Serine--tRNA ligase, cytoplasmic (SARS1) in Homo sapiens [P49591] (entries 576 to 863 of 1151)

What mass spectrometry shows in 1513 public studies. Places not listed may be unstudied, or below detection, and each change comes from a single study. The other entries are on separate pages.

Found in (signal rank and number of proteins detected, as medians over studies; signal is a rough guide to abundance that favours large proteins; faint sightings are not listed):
  A549 cells [#1100 of 6200 (28 studies, middle half 870 to 1500)]
  subplate [#400 of 830 (1 study)]
  Burkitt lymphoma tumor [#970 of 4900 (1 study)]
  HGEK-16 gingival keratinocytes (Homo sapiens with Aggregatibacter actinomycetemcomitans) [#800 of 3300 (1 study)]
  gingival crevicular fluid (Homo sapiens with microbial community) [#690 of 2500 (1 study)]
  OVCAR-3 cells [#1200 of 7300 (3 studies, 550 to 2500)]
  C-33 A cells [#520 of 1400 (1 study)]
  HaCaT cells [#700 of 2500 (9 studies, middle half 630 to 760)]
  iPSC-derived cardiomyocyte differentiation culture [#920 of 4400 (1 study)]
  air-liquid interface bronchial epithelial cultures (Homo sapiens with Rhinovirus C) [#620 of 1900 (1 study)]
  pancreatic cancer cell lines [#830 of 3500 (1 study)]
  liver metastasis [#1200 of 7000 (1 study)]
  OCI-Ly1 cells [#1300 of 7900 (1 study)]
  IGROV1 cells [#1000 of 5200 (1 study)]
  DKFZ-BT40 cells [#1100 of 5600 (1 study)]
  A549 cells (Homo sapiens with Influenza B virus) [#1000 of 5300 (1 study)]
  iPSC-derived cardioids [#960 of 4600 (1 study)]
  HGEK-16 gingival keratinocytes [#790 of 3100 (1 study)]
  hepatocytes [#840 of 3500 (7 studies, 550 to 1300)]
  BT40 cells [#970 of 4600 (1 study)]
  iPSC-derived macrophages [#960 of 4500 (4 studies, 610 to 1200)]
  786-O cells [#520 of 1400 (2 studies, 260 to 790)]
  tear fluid and conjunctival cells [#470 of 1100 (1 study)]
  cultured adipocytes [#1100 of 6000 (1 study)]
  breast tumor [#820 of 3200 (7 studies, 590 to 2200)]
  breast [#740 of 2600 (5 studies, 600 to 1300)]
  temporal cortex [#1000 of 4800 (2 studies, 890 to 1100)]
  CCRF-CEM cells [#870 of 3600 (1 study)]
  olfactory bulb [#800 of 3000 (2 studies, 630 to 960)]
  white matter [#730 of 2600 (5 studies, 480 to 810)]
  HSB-2 cells [#840 of 3300 (1 study)]
  RPTEC/TERT1 cells [#840 of 3300 (2 studies, 820 to 860)]
  hematopoietic stem cells [#860 of 3500 (1 study)]
  endometrium [#920 of 4000 (1 study)]
  transplanted colon organoids [#1000 of 4700 (1 study)]
  SW48 cells [#850 of 3400 (1 study)]
  kidney organoids [#910 of 3800 (2 studies, 830 to 980)]
  epidermis [#660 of 2100 (4 studies, 350 to 930)]
  iPSC-derived microglia [#820 of 3100 (3 studies, 610 to 990)]
  Purkinje cells [#860 of 3400 (1 study)]
  SKM-1 cells [#1100 of 6000 (1 study)]
  nasal epithelium ALI culture (Homo sapiens with Severe acute respiratory syndrome coronavirus 2) [#970 of 4300 (1 study)]
  jejunal enterocytes [#1200 of 6200 (1 study)]
  mobilized peripheral blood CD34+ cells [#1300 of 8300 (1 study)]
  cultured breast cell line [#1200 of 6900 (1 study)]
  PLB-985 cells [#1100 of 5900 (1 study)]
  A549-ACE2 cells (Homo sapiens with Severe acute respiratory syndrome-related coronavirus) [#1100 of 5700 (1 study)]
  dermal interstitial fluid [#530 of 1300 (1 study)]
  colon submucosa/wall [#820 of 3000 (1 study)]
  retina [#960 of 4100 (2 studies, 860 to 1100)]
  brainstem organoids [#820 of 3000 (1 study)]
  HEL cells [#1100 of 5500 (1 study)]
  iPSC-derived neural stem cells (Homo sapiens with Zika virus) [#580 of 1500 (1 study)]
  spleen [#860 of 3200 (1 study)]
  nasal epithelium ALI culture [#990 of 4300 (1 study)]
  Huh7 cells [#1300 of 7200 (11 studies, middle half 1100 to 1600)]
  brain parenchyma [#360 of 570 (1 study)]
  bone marrow [#940 of 3800 (2 studies, 720 to 1200)]
  LGG275 astrocytoma cells [#1100 of 5300 (1 study)]
  HPAF-II cells [#790 of 2700 (3 studies, 520 to 940)]
  MO3.13 cells [#650 of 1800 (4 studies, 280 to 1100)]
  OMM2.5 cells [#880 of 3400 (1 study)]
  Calu-3 cells (Homo sapiens with Severe acute respiratory syndrome coronavirus 2) [#1300 of 7400 (4 studies, 1100 to 1600)]
  epidermal keratinocytes [#780 of 2600 (2 studies, 740 to 820)]
  carotid atherosclerotic plaque [#850 of 3000 (2 studies, 670 to 1000)]
  thyroid gland [#980 of 4000 (3 studies, 530 to 1100)]
  glomeruli [#960 of 3800 (2 studies, 910 to 1000)]
  HMEC-1 cells [#900 of 3300 (1 study)]
  NB4 cells [#1100 of 4900 (2 studies, 1000 to 1100)]
  prostate tumor xenograft [#600 of 1500 (1 study)]
  HGEK-16 gingival keratinocytes (Homo sapiens with Aggregatibacter aphrophilus with Aggregatibacter actinomycetemcomitans) [#910 of 3300 (1 study)]
  neutrophils [#900 of 3200 (3 studies, 440 to 1200)]
  Mono-Mac-6 cells [#1200 of 6000 (1 study)]
  esophagus [#930 of 3400 (5 studies, 490 to 1300)]
  Hs 766T cells [#790 of 2400 (2 studies, 750 to 830)]
  HepaRG cells [#760 of 2200 (3 studies, 730 to 820)]
  A549-ACE2 cells (Homo sapiens with Severe acute respiratory syndrome coronavirus 2) [#1200 of 5700 (3 studies, 600 to 1700)]
  trigeminal ganglion [#770 of 2300 (1 study)]
  LOUCY cells [#980 of 3600 (1 study)]
  MD55A3 cells [#1400 of 7700 (1 study)]
  monocytes (Homo sapiens with Zika virus) [#870 of 2800 (1 study)]
  ascending colon [#780 of 2300 (1 study)]
  kidney cortex [#1100 of 4600 (2 studies, 1000 to 1200)]
  HT-1080 cells [#1200 of 5000 (5 studies, 560 to 1500)]
  esophageal epithelium [#820 of 2500 (1 study)]
  Caki-2 cells [#940 of 3300 (1 study)]
  left ventricle [#1200 of 5000 (5 studies, 700 to 1500)]
  thoracic aorta [#1400 of 6800 (1 study)]
  SK-BR-3 cells [#1200 of 5600 (3 studies, 620 to 1400)]
  OE19 cells [#940 of 3200 (1 study)]
  amnion [#760 of 2100 (1 study)]
  iPSC-derived neural stem cells [#640 of 1500 (1 study)]
  craniopharyngioma [#1000 of 3600 (1 study)]
  glomerulus [#710 of 1800 (4 studies, 700 to 770)]
  HFF-1 cells (Homo sapiens with Human betaherpesvirus 5) [#1200 of 5100 (1 study)]
  HEK293T cells (Homo sapiens with Human immunodeficiency virus 2) [#480 of 820 (1 study)]
  BT12 cells [#810 of 2400 (1 study)]
  carotid artery [#780 of 2200 (1 study)]
  adrenal gland [#1300 of 6300 (3 studies, 800 to 1500)]
  hepatic stellate cells [#1300 of 6400 (1 study)]
  pancreatic cancer cells [#1300 of 6300 (3 studies, 1100 to 2400)]
  HPDE cells [#840 of 2500 (1 study)]
  adipose-derived stem cells [#940 of 3100 (1 study)]
  pelvis bone marrow [#1300 of 5500 (1 study)]
  Caco-2 cells (Homo sapiens with Severe acute respiratory syndrome coronavirus 2) [#1200 of 5100 (4 studies, 740 to 1400)]
  MM6 cells [#1300 of 5900 (1 study)]
  myotubes [#850 of 2500 (3 studies, 450 to 880)]
  right ventricle myocardium [#870 of 2600 (1 study)]
  CD8+ T cells [#830 of 2400 (4 studies, 360 to 1000)]
  tumor [#1300 of 6200 (1 study)]
  iPSC-derived neural stem cells (Homo sapiens with Dengue virus) [#660 of 1500 (1 study)]
  C1R cells [#820 of 2200 (1 study)]
  OMM2.3 cells [#990 of 3300 (1 study)]
  vertebra [#1300 of 5700 (1 study)]
  skin-derived mast cells [#1100 of 4100 (1 study)]
  circulating osteoprogenitor cells [#930 of 2900 (1 study)]
  sonicate fluid [#920 of 2700 (1 study)]
  HD-MB03 cells [#1200 of 4300 (2 studies, 1000 to 1300)]
  skull bone marrow [#1200 of 4300 (1 study)]
  ocular surface [#700 of 1600 (1 study)]
  OPM-2 cells [#1600 of 8100 (1 study)]
  QBI-293 cells [#1500 of 7000 (1 study)]
  monocyte-derived dendritic cells [#810 of 2100 (1 study)]
  CHLA-266 cells [#930 of 2700 (1 study)]
  ventricular zone [#900 of 2600 (1 study)]
  ME-1 cells [#1300 of 5800 (1 study)]
  SK-N-SH cells (Homo sapiens with West Nile virus) [#1000 of 3200 (1 study)]
  prefrontal cortex [#680 of 1500 (1 study)]
  monocytes [#960 of 2900 (4 studies, 650 to 1500)]
  HCA2 fibroblasts [#800 of 2000 (1 study)]
  HFE cells [#730 of 1700 (1 study)]
  A549 cells (Homo sapiens with Influenza A virus) [#1500 of 7100 (4 studies, 1100 to 3100)]
  MKN45 cells [#900 of 2400 (1 study)]
  gastric tumor tissue immune cells [#740 of 1600 (1 study)]
  melanoma tumor [#950 of 2700 (1 study)]
  ovary [#1100 of 3600 (2 studies, 1000 to 1200)]
  nucleus pulposus [#530 of 830 (1 study)]
  iPSC-derived skeletal muscle cells [#630 of 1200 (1 study)]
  Calu-3 cells [#1600 of 7400 (2 studies, 1200 to 2000)]
  thrombus [#890 of 2300 (1 study)]
  cardiac organoids [#1300 of 5200 (2 studies, 1000 to 1700)]
  SUIT-2 cells [#890 of 2300 (2 studies, 680 to 1100)]
  breast lobules [#560 of 900 (1 study)]
  H460 cells [#1300 of 4800 (2 studies, 500 to 2100)]
  WM-266-4 cells [#930 of 2500 (1 study)]
  ovarian clear cell carcinoma cells [#1500 of 6100 (1 study)]
  seminal vesicle [#810 of 1800 (1 study)]
  OE33 cells [#1300 of 4600 (2 studies, 1000 to 1500)]
  intervertebral disc (Homo sapiens with Mycobacterium tuberculosis) [#700 of 1400 (1 study)]
  SK-MEL-239 cells [#1300 of 4700 (1 study)]
  A549 cells (Homo sapiens with Human adenovirus C serotype 5) [#1400 of 5600 (1 study)]
  HK-2 cells [#1300 of 4600 (2 studies, 480 to 2100)]
  BPH1 cells [#770 of 1600 (1 study)]
  urothelial tumor cells [#1200 of 3700 (1 study)]
  bone marrow leukemic blasts [#910 of 2200 (1 study)]
  bronchoalveolar lavage fluid [#730 of 1400 (2 studies, 600 to 860)]
  upper respiratory tract swabs (Homo sapiens with Severe acute respiratory syndrome coronavirus 2) [#690 of 1200 (1 study)]
  lymph node [#890 of 2000 (1 study)]
  monocyte-derived macrophages [#1200 of 3900 (10 studies, middle half 870 to 1500)]
  HFF cells infected with parasites (Toxoplasma gondii with Homo sapiens) [#1300 of 4000 (1 study)]
  HPAC cells [#970 of 2400 (3 studies, 640 to 1200)]
  gingival crevicular fluid [#590 of 880 (1 study)]
  NUGC-4 cells [#970 of 2300 (1 study)]
  B cells [#1100 of 2900 (3 studies, 520 to 1300)]
  peripheral blood AML blasts [#1500 of 5500 (1 study)]
  Panc 10.05 cells [#1500 of 5500 (1 study)]
  skull [#1300 of 4200 (2 studies, 1100 to 1500)]
  femoral artery [#1200 of 3600 (1 study)]
  honeycomb cyst airway [#1200 of 3500 (1 study)]
  A549 cells (Homo sapiens with Severe acute respiratory syndrome coronavirus 2) [#1300 of 4100 (4 studies, 700 to 1800)]
  mammary xenograft tumor (Homo sapiens with Mus musculus) [#1900 of 8100 (1 study)]
  gingival fibroblasts (Homo sapiens with Human alphaherpesvirus 1) [#1500 of 5200 (1 study)]
  CFPAC-1 cells [#960 of 2200 (2 studies, 950 to 980)]
  kidney [#1200 of 3600 (6 studies, 790 to 2900)]
  IMR-90 cells [#1800 of 7500 (1 study)]
  intrahepatic cholangiocarcinoma cell lines [#1100 of 2700 (1 study)]
  SK-N-SH cells (Homo sapiens with Japanese encephalitis virus) [#1200 of 3200 (1 study)]
  visceral adipose tissue [#1000 of 2300 (3 studies, 750 to 1200)]
  dermis [#1000 of 2300 (3 studies, 510 to 1400)]
  vertebra bone marrow [#1600 of 5400 (1 study)]
  Huh7 cells (Homo sapiens with MERS coronavirus) [#1800 of 6900 (1 study)]
  urinary bladder [#1200 of 3100 (2 studies, 1000 to 1400)]
  RH36 cells [#1400 of 4300 (1 study)]
  SK-N-SH cells (Homo sapiens with Severe acute respiratory syndrome coronavirus 2) [#1500 of 4600 (1 study)]
  sperm [#1100 of 2600 (9 studies, middle half 610 to 1200)]
  placental villi (Homo sapiens with Zika virus) [#1200 of 3200 (1 study)]
  left atrial appendage [#1000 of 2200 (1 study)]
  H1944 cells [#1100 of 2700 (1 study)]
  bile [#1000 of 2000 (2 studies, 750 to 1300)]
  fibroblastic foci [#1000 of 2000 (2 studies, 900 to 1100)]
  SK-N-SH cells [#1300 of 3300 (1 study)]
  duodenum [#820 of 1300 (2 studies, 710 to 930)]
  heart [#1500 of 4200 (3 studies, 1400 to 1800)]
  subcutaneous adipose tissue [#1300 of 3100 (4 studies, 800 to 2200)]
  meninges [#1200 of 2800 (2 studies)]
  HSC-6 cells [#1300 of 3200 (1 study)]
  sensorimotor cortex [#1300 of 3200 (1 study)]
  placental villi [#1300 of 3200 (1 study)]
  colorectal adenoma [#1700 of 5200 (2 studies, 1300 to 2100)]
  anterior lens capsule [#1700 of 5500 (1 study)]
  endometrial stromal cells [#830 of 1300 (1 study)]
  mature scar [#880 of 1400 (1 study)]
  differentiated neurons [#1300 of 3200 (1 study)]
  intervertebral disc [#870 of 1400 (1 study)]
  type 2 skeletal muscle fibers [#1000 of 1900 (1 study)]
  SUIT-2.028 cells [#990 of 1700 (1 study)]
  T-ALL cells [#1100 of 2100 (1 study)]
  pleura [#1800 of 5500 (1 study)]
  olfactory mucosa [#1400 of 3300 (1 study)]
  surgical drain fluid [#1000 of 1700 (1 study)]
  MCF7-TR cells [#880 of 1300 (1 study)]
  middle temporal gyrus [#1400 of 3200 (1 study)]
  naive B cells [#1100 of 1800 (1 study)]
  mitral valve [#1300 of 3000 (1 study)]
  distal colon [#990 of 1600 (1 study)]
  H292 cells [#1000 of 1700 (1 study)]
  gastric tumor stroma [#980 of 1500 (1 study)]
  LN-18 cells [#1200 of 2300 (1 study)]
  sputum [#1200 of 2200 (2 studies, 960 to 1400)]
  HFE145 cells [#1200 of 2400 (1 study)]
  Huh-7 Lunet cells [#1300 of 2700 (1 study)]
  Capan-2 cells [#1200 of 2400 (3 studies, 860 to 1500)]
  gingiva [#960 of 1400 (1 study)]
  skeletal muscle [#1300 of 2400 (12 studies, middle half 1000 to 1300)]
  H1688 cells [#1200 of 2200 (1 study)]
  lung alveoli [#1100 of 1700 (1 study)]
  semen [#1100 of 1800 (1 study)]
  RT-112 cells [#1300 of 2600 (2 studies, 1100 to 1600)]
  proximal colon [#1000 of 1600 (1 study)]
  OCI cells [#1400 of 2900 (1 study)]
  NCI-H292 cells [#1200 of 2000 (1 study)]
  interventricular septum [#1900 of 5400 (1 study)]
  intestine [#1200 of 2200 (1 study)]
  oral squamous cell carcinoma tissue [#1100 of 1700 (1 study)]
  BxPC-3 cells [#1500 of 3300 (3 studies, 1100 to 1500)]
  amniotic fluid cells [#1200 of 2200 (2 studies, 1000 to 1500)]
  NLF cells [#1600 of 3600 (1 study)]
  muscle-tendon tissue [#1400 of 3000 (1 study)]
  tumor-associated macrophages [#1800 of 4700 (2 studies, 630 to 3000)]
  lymph node perfusate [#1000 of 1500 (1 study)]
  QH cells [#1600 of 3500 (1 study)]
  left ventricle myocardium [#1400 of 2700 (2 studies, 990 to 1900)]
  SCC-25 cells [#1600 of 3300 (1 study)]
  soleus muscle [#1900 of 4700 (2 studies, 1000 to 2800)]
  type 1 skeletal muscle fibers [#1200 of 1900 (1 study)]
  motor cortex [#1500 of 3000 (1 study)]
  blood [#1700 of 3400 (1 study)]
  breast cell lines [#1400 of 2300 (1 study)]
  NBL-S cells [#1800 of 3900 (1 study)]
  SW1710 cells [#1500 of 2500 (1 study)]
  TEX cells [#2400 of 6800 (1 study)]
  right atrial appendage [#1800 of 3900 (1 study)]
  D283 Med cells [#2900 of 9600 (1 study)]
  PEO1 cells [#2400 of 6300 (1 study)]
  induced hepatocytes [#2300 of 5900 (1 study)]
  H1975 cells [#1700 of 3000 (1 study)]
  PL45 cells [#1500 of 2500 (1 study)]
  urine [#1500 of 2300 (1 study)]
  N/TERT-1 keratinocytes [#2600 of 6900 (1 study)]
  CuFi-5 cells [#1900 of 3700 (1 study)]
  occipital artery [#2100 of 4200 (1 study)]
  myocardium [#1800 of 2800 (1 study)]
  temporal artery [#2200 of 4200 (1 study)]
  OV231 cells [#2800 of 7200 (1 study)]
  VM-Cub-1 cells [#1600 of 2400 (1 study)]
  kidney tubules [#2400 of 5000 (1 study)]
  fibroblasts (Homo sapiens with Human betaherpesvirus 5) [#3100 of 6900 (1 study)]
  bile duct [#2700 of 4600 (1 study)]
  Flp-In T-REx 293 cells [#5100 of 8300 (1 study)]

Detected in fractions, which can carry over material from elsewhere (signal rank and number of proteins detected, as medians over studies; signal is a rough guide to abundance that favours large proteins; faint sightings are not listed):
  iPSC-derived cortical neurons, insoluble fraction [#120 of 3200 (1 study)]
  primary NK cells, extracellular vesicles [#100 of 1700 (1 study)]
  MT-2 cells, culture medium (Homo sapiens with human T-lymphotropic virus 1) [#89 of 830 (1 study)]
  MDA-MB-231 cells, sheddome supernatant [#150 of 2100 (1 study)]
  iPSC-derived motor neurons, synaptosomes [#220 of 3300 (1 study)]
  fibroblasts, cytosol [#290 of 6100 (1 study)]
  fibroblasts, cytosol (Homo sapiens with Murine respirovirus) [#300 of 5900 (1 study)]
  HEK293T cells, extracellular vesicles [#180 of 2100 (3 studies, 180 to 970)]
  JEG-3 cells, extracellular vesicles (Homo sapiens with Zika virus) [#160 of 1600 (1 study)]
  KU812 cells, RNA-binding proteome [#160 of 1400 (1 study)]
  LNCaP cells, extracellular vesicles [#280 of 3800 (1 study)]
  MHCCLM3 cells, extracellular vesicles [#180 of 1500 (1 study)]
  MIHA cells, extracellular vesicles [#210 of 1800 (1 study)]
  JEG-3 cells, extracellular vesicles [#200 of 1600 (1 study)]
  MEG-01 cells, secretome [#260 of 2300 (1 study)]
  HEK293F cells, cytoplasm [#420 of 5700 (1 study)]
  breast adipose tissue, extracellular vesicles [#280 of 2300 (1 study)]
  Jurkat cells, extracellular vesicles [#370 of 4100 (2 studies, 250 to 500)]
  engineered vascular tissue, ECM-enriched extract (guanidine) [#520 of 7800 (1 study)]